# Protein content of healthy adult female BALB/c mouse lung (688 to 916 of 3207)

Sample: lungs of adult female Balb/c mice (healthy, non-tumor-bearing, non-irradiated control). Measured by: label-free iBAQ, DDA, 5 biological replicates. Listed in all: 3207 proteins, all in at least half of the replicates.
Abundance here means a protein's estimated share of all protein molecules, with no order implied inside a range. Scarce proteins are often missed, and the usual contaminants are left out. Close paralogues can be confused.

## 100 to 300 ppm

| gene | protein name |
| --- | --- |
| Acaa1a/Acaa1b | 3-ketoacyl-CoA thiolase A, peroxisomal |
| Ak2 | Adenylate kinase 2, mitochondrial |
| Arhgdib | Rho GDP-dissociation inhibitor 2 |
| Banf1 | Barrier-to-autointegration factor |
| Calcrl | Calcitonin gene-related peptide type 1 receptor |
| Capza1 | F-actin-capping protein subunit alpha-1 |
| Capza2 | F-actin-capping protein subunit alpha-2 |
| Cfdp1 | Craniofacial development protein 1 |
| Chmp6 | Charged multivesicular body protein 6 |
| Cisd2 | CDGSH iron-sulfur domain-containing protein 2 |
| Clip1 | CAP-Gly domain-containing linker protein 1 |
| Clu | Clusterin |
| Coa6 | Cytochrome c oxidase assembly factor 6 homolog |
| Cox5a | Cytochrome c oxidase subunit 5A, mitochondrial |
| Cox5b | Cytochrome c oxidase subunit 5B, mitochondrial |
| Creb1 | Cyclic AMP-responsive element-binding protein 1 |
| Cs | Citrate synthase, mitochondrial |
| Ctsh | Pro-cathepsin H |
| Denr | Density-regulated protein |
| Echs1 | Enoyl-CoA hydratase, mitochondrial |
| Emd | Emerin |
| Emilin1 | EMILIN-1 |
| Fabp3 | Fatty acid-binding protein, heart |
| Fgb | Fibrinogen beta chain |
| Fmo1 | Flavin-containing monooxygenase 1 |
| Fmo2 | Dimethylaniline monooxygenase [N-oxide-forming] 2 |
| Glul | Glutamine synthetase |
| Got2 | Aspartate aminotransferase, mitochondrial |
| Hadha | Trifunctional enzyme subunit alpha, mitochondrial |
| Hpx | Hemopexin |
| Hsd17b10 | 3-hydroxyacyl-CoA dehydrogenase type-2 |
| Icam2 | Intercellular adhesion molecule 2 |
| Ifitm3 | Interferon-induced transmembrane protein 3 |
| Iqgap1 | Ras GTPase-activating-like protein IQGAP1 |
| Khdrbs1 | KH domain-containing, RNA-binding, signal transduction-associated protein 1 |
| Kif5b | Kinesin-1 heavy chain |
| Kpnb1 | Importin subunit beta-1 |
| Lamp1 | Lysosome-associated membrane glycoprotein 1 |
| Lyz1 | Lysozyme C-1 |
| Mcrip1 | Mapk-regulated corepressor-interacting protein 1 |
| Mpz | Myelin protein P0 |
| Mtatp8 | ATP synthase F(0) complex subunit 8 |
| Mtfr1l | Mitochondrial fission regulator 1-like |
| Mylk | Myosin light chain kinase, smooth muscle |
| Nap1l4 | Nucleosome assembly protein 1-like 4 |
| Ndufa8 | NADH dehydrogenase [ubiquinone] 1 alpha subcomplex subunit 8 |
| Ociad1 | OCIA domain-containing protein 1 |
| Pecam1 | Platelet endothelial cell adhesion molecule |
| Pin1 | Peptidyl-prolyl cis-trans isomerase NIMA-interacting 1 |
| Psmc3 | 26S proteasome regulatory subunit 6A |
| Rbmxl1/Rbmx | RNA binding motif protein, X-linked-like-1 |
| Rpl5 | Large ribosomal subunit protein uL18 |
| Scarb2 | Lysosome membrane protein 2 |
| Serpinh1 | Serpin H1 |
| Sf3a3 | Splicing factor 3A subunit 3 |
| Snap23 | Synaptosomal-associated protein 23 |
| Snapin | SNARE-associated protein Snapin |
| Snrpc | U1 small nuclear ribonucleoprotein C |
| Spag7 | Sperm-associated antigen 7 |
| Srsf5 | Serine/arginine-rich splicing factor 5 |
| Synm | Synemin |
| Tgfb1i1 | Transforming growth factor beta-1-induced transcript 1 protein |
| Tmed9 | Transmembrane emp24 domain-containing protein 9 |
| Tspan9 | Tetraspanin-9 |

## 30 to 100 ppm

| gene | protein |
| --- | --- |
| Actr3 | Actin-related protein 3 |
| Add3 | Gamma-adducin |
| Adgre5 | Adhesion G protein-coupled receptor E5 |
| Afdn | Afadin |
| Ag2 | Uncharacterized protein C11orf96 homolog |
| Agfg1 | Arf-GAP domain and FG repeat-containing protein 1 |
| Alad | Delta-aminolevulinic acid dehydratase |
| Alpl | Alkaline phosphatase, tissue-nonspecific isozyme |
| Anp32b | Acidic leucine-rich nuclear phosphoprotein 32 family member B |
| Anp32e | Acidic leucine-rich nuclear phosphoprotein 32 family member E |
| Arpc3 | Actin-related protein 2/3 complex subunit 3 |
| Arpc4 | Actin-related protein 2/3 complex subunit 4 |
| Atp5f1c | ATP synthase F(1) complex subunit gamma, mitochondrial |
| Basp1 | Brain acid soluble protein 1 |
| Bcap31 | B-cell receptor-associated protein 31 |
| Bicd2 | Protein bicaudal D homolog 2 |
| Bola1 | BolA-like protein 1 |
| Bsg | Basigin |
| Cadm1 | Cell adhesion molecule 1 |
| Capn2 | Calpain-2 catalytic subunit |
| Capzb | F-actin-capping protein subunit beta |
| Cbx5 | Chromobox protein homolog 5 |
| Ccdc124 | Coiled-coil domain-containing protein 124 |
| Ccdc47 | PAT complex subunit CCDC47 |
| Ccdc6 | Coiled-coil domain-containing protein 6 |
| Cct2 | T-complex protein 1 subunit beta |
| Cd34 | Hematopoietic progenitor cell antigen CD34 |
| Cd82 | CD82 antigen |
| Cdc42ep1 | Cdc42 effector protein 1 |
| Cetn2 | Centrin-2 |
| Cldn18 | Claudin-18 |
| Cnpy2 | Protein canopy homolog 2 |
| Cnpy3 | Protein canopy homolog 3 |
| Coro1b | Coronin-1B |
| Cotl1 | Coactosin-like protein |
| Creld2 | Protein disulfide isomerase Creld2 |
| Cyb5b | Cytochrome b5 type B |
| Cys1 | Cystin-1 |
| Dcakd | Dephospho-CoA kinase domain-containing protein |
| Ddx5 | Probable ATP-dependent RNA helicase DDX5 |
| Dek | Protein DEK |
| Dnajc9 | DnaJ homolog subfamily C member 9 |
| Dync1i2 | Cytoplasmic dynein 1 intermediate chain 2 |
| Dync1li2 | Cytoplasmic dynein 1 light intermediate chain 2 |
| Ech1 | Delta(3,5)-Delta(2,4)-dienoyl-CoA isomerase, mitochondrial |
| Elob | Elongin-B |
| Enpep | Glutamyl aminopeptidase |
| Eny2 | Transcription and mRNA export factor ENY2 |
| Epcam | Epithelial cell adhesion molecule |
| Epn3 | Epsin-3 |
| Fasn | Fatty acid synthase |
| Fermt2 | Fermitin family homolog 2 |
| Glrx | Glutaredoxin-1 |
| Golga2 | Golgin subfamily A member 2 |
| Gpi | Glucose-6-phosphate isomerase |
| Grb2 | Growth factor receptor-bound protein 2 |
| Gripap1 | GRIP1-associated protein 1 |
| Gtf2f1 | General transcription factor IIF subunit 1 |
| Guk1 | Guanylate kinase |
| Hadh | Hydroxyacyl-coenzyme A dehydrogenase, mitochondrial |
| Hint2 | Adenosine 5'-monophosphoramidase HINT2 |
| Hmgn5 | High mobility group nucleosome-binding domain-containing protein 5 |
| Hnrnpc | Heterogeneous nuclear ribonucleoproteins C1/C2 |
| Hnrnpdl | Heterogeneous nuclear ribonucleoprotein D-like |
| Hnrnpl | Heterogeneous nuclear ribonucleoprotein L |
| Hp1bp3 | Heterochromatin protein 1-binding protein 3 |
| Hprt1 | Hypoxanthine-guanine phosphoribosyltransferase |
| Hspa1a | Heat shock 70 kDa protein 1A |
| Ifitm2 | Interferon-induced transmembrane protein 2 |
| Ilk | Scaffold protein ILK |
| Itga1 | Integrin alpha-1 |
| Jcad | Junctional cadherin 5-associated protein |
| Klc4 | Kinesin light chain 4 |
| Lamc1 | Laminin subunit gamma-1 |
| Lima1 | LIM domain and actin-binding protein 1 |
| Lsm7 | U6 snRNA-associated Sm-like protein LSm7 |
| Macf1 | Microtubule-actin cross-linking factor 1, isoforms 1/2/3/4 |
| Map7d1 | MAP7 domain-containing protein 1 |
| Mapre1 | Microtubule-associated protein RP/EB family member 1 |
| Mavs | Mitochondrial antiviral-signaling protein |
| Metap2 | Methionine aminopeptidase 2 |
| Mgst1 | Microsomal glutathione S-transferase 1 |
| Micos13 | MICOS complex subunit MIC13 |
| Mix23 | Protein MIX23 |
| Mrpl12 | Large ribosomal subunit protein bL12m |
| Msrb2 | Methionine-R-sulfoxide reductase B2, mitochondrial |
| Mycbp | c-Myc-binding protein |
| Napsa | Napsin-A |
| Naxe | NAD(P)H-hydrate epimerase |
| Ndrg1 | Protein NDRG1 |
| Ndufa2 | NADH dehydrogenase [ubiquinone] 1 alpha subcomplex subunit 2 |
| Ndufs5 | NADH dehydrogenase [ubiquinone] iron-sulfur protein 5 |
| Ndufs8 | NADH dehydrogenase [ubiquinone] iron-sulfur protein 8, mitochondrial |
| Nit2 | Omega-amidase NIT2 |
| Nme1 | Nucleoside diphosphate kinase A |
| Nolc1 | Nucleolar and coiled-body phosphoprotein 1 |
| Nptn | Neuroplastin |
| Numa1 | Nuclear mitotic apparatus protein 1 |
| Oat | Ornithine aminotransferase, mitochondrial |
| Pam16 | Mitochondrial import inner membrane translocase subunit TIM16 |
| Pcbp2 | Poly(rC)-binding protein 2 |
| Pcmt1 | Protein-L-isoaspartate(D-aspartate) O-methyltransferase |
| Pdcd4 | Programmed cell death protein 4 |
| Pdcd6ip | Programmed cell death 6-interacting protein |
| Pex14 | Peroxisomal membrane protein PEX14 |
| Pgam2 | Phosphoglycerate mutase 2 |
| Pgd | 6-phosphogluconate dehydrogenase, decarboxylating |
| Pgls | 6-phosphogluconolactonase |
| Phb1 | Prohibitin 1 |
| Phpt1 | 14 kDa phosphohistidine phosphatase |
| Pin4 | Peptidyl-prolyl cis-trans isomerase NIMA-interacting 4 |
| Plec | Plectin |
| Podxl | Podocalyxin |
| Pon3 | Serum paraoxonase/lactonase 3 |
| Por | NADPH--cytochrome P450 reductase |
| Ppib | Peptidyl-prolyl cis-trans isomerase B |
| Ppp1ca | Serine/threonine-protein phosphatase PP1-alpha catalytic subunit |
| Ppp1r12b | Protein phosphatase 1 regulatory subunit 12B |
| Ppp1r9b | Neurabin-2 |
| Prkar2a | cAMP-dependent protein kinase type II-alpha regulatory subunit |
| Ptgr2 | Prostaglandin reductase 2 |
| Ptrhd1 | Putative peptidyl-tRNA hydrolase PTRHD1 |
| Rab10 | Ras-related protein Rab-10 |
| Rab14 | Ras-related protein Rab-14 |
| Ran | GTP-binding nuclear protein Ran |
| Rbm14 | RNA-binding protein 14 |
| Reps2 | RalBP1-associated Eps domain-containing protein 2 |
| Rgs10 | Regulator of G-protein signaling 10 |
| Rpl13 | Large ribosomal subunit protein eL13 |
| Rpl24 | Large ribosomal subunit protein eL24 |
| Rpl4 | Large ribosomal subunit protein uL4 |
| Rpl7a | Large ribosomal subunit protein eL8 |
| Rpl8 | Large ribosomal subunit protein uL2 |
| Rpl9 | Large ribosomal subunit protein uL6 |
| Rps10 | Small ribosomal subunit protein eS10 |
| Rps3a | Small ribosomal subunit protein eS1 |
| Rps8 | Small ribosomal subunit protein eS8 |
| Rtn4 | Reticulon-4 |
| Safb | Scaffold attachment factor B1 |
| Serpinb6 | Serpin B6 |
| Sfpq | Splicing factor, proline- and glutamine-rich |
| Smndc1 | Survival of motor neuron-related-splicing factor 30 |
| Smpx | Small muscular protein |
| Snrpa | U1 small nuclear ribonucleoprotein A |
| Snrpd3 | Small nuclear ribonucleoprotein Sm D3 |
| Snx2 | Sorting nexin-2 |
| Snx5 | Sorting nexin-5 |
| Sparc | SPARC |
| Srsf2 | Serine/arginine-rich splicing factor 2 |
| Stx8 | Syntaxin-8 |
| Tardbp | TAR DNA-binding protein 43 |
| Tax1bp3 | Tax1-binding protein 3 |
| Tgm2 | Protein-glutamine gamma-glutamyltransferase 2 |
| Tm9sf4 | Transmembrane 9 superfamily member 4 |
| Tmsb10 | Thymosin beta-10 |
| Txndc12 | Thioredoxin domain-containing protein 12 |
| Txnl1 | Thioredoxin-like protein 1 |
| U2af1 | Splicing factor U2AF 35 kDa subunit |
| Uba1 | Ubiquitin-like modifier-activating enzyme 1 |
| Ubl4a | Ubiquitin-like protein 4A |
| Ubqln2 | Ubiquilin-2 |
| Uqcr10 | Cytochrome b-c1 complex subunit 9 |
| Uqcrc2 | Cytochrome b-c1 complex subunit 2, mitochondrial |
| Vbp1 | Prefoldin subunit 3 |
| Vdac2 | Non-selective voltage-gated ion channel VDAC2 |